== MRPL27, Mitochondrial ribosomal protein L27, Sus scrofa [A0A4X1TV98] ==

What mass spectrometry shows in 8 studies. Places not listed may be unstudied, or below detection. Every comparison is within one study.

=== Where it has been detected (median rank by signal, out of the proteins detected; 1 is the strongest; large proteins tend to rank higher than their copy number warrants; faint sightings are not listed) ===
- pituitary gland [rank 1200 of 6400 (1 study)]
- pancreatic ductal organoids [rank 2900 of 8300 (1 study)]
- duodenum [rank 2000 of 3500 (1 study)]
- heart left ventricle [rank 2100 of 3500 (1 study)]
- liver [rank 3000 of 5600 (1 study)]
- jejunum [rank 2400 of 3500 (1 study)]
- anterior pituitary cells [rank 3300 of 6400 (1 study)]
- pancreas [rank 3500 of 6500 (2 studies, 3400 to 3700)]